# DCR2 – Phosphatase DCR2, Saccharomyces cerevisiae

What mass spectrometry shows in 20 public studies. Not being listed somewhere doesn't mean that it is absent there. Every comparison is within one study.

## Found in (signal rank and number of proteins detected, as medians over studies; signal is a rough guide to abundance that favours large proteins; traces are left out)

  cultured cells: no. 2400 of 3900 (15 studies, middle half 2100 to 2600)

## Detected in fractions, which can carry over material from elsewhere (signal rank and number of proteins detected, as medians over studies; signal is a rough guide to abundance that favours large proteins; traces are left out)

  cultured cells, ER membranes, Elo3 immunoisolation: no. 210 of 2100 (1 study)
  cultured cells, carbonate-washed membranes: no. 260 of 2900 (1 study)
  cultured cells, ER membranes, Rtn1 immunoisolation: no. 450 of 1600 (1 study)
  cultured cells, crude membranes: no. 700 of 3500 (1 study)

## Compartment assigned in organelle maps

  Golgi apparatus (UniProt gives cytoplasm): yeast cells

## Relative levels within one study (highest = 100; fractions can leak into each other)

  fractions of cultured cells: ER membranes, Rtn1 immunoisolation 100, carbonate-washed membranes 99, crude membranes 43, whole 15
  fractions of cultured cells: 12,000 g pellet 100, 24,000 g pellet 92, 6,000 g pellet 36, 78,000 g pellet 22, down to 3,000 g pellet 18

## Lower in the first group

  desiccated and rehydrated soluble fraction vs total lysate — clarified lysate of Saccharomyces cerevisiae BY4742 cells from log-phase culture — 2.1× (n=3)

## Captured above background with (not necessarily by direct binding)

  ALFA-tagged Lcb1 pull-down vs untagged control pull-down — anti-ALFA pull-downs from Saccharomyces cerevisiae cells — 2.8× (n=3)
  Tpk2-TurboID pull-down vs wild type without TurboID — streptavidin pull-downs from Saccharomyces cerevisiae cells — quantified only in Tpk2-TurboID (n=2)

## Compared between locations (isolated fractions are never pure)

  Elo3-isolated ER membranes vs whole cell lysate — Saccharomyces cerevisiae cells expressing Elo3 bait grown in SCD complete medium — 14× higher (n=3)
  Rtn1-isolated ER membranes vs whole cell lysate — Saccharomyces cerevisiae cells expressing Rtn1 bait grown in SCD complete medium — 14× higher (n=3)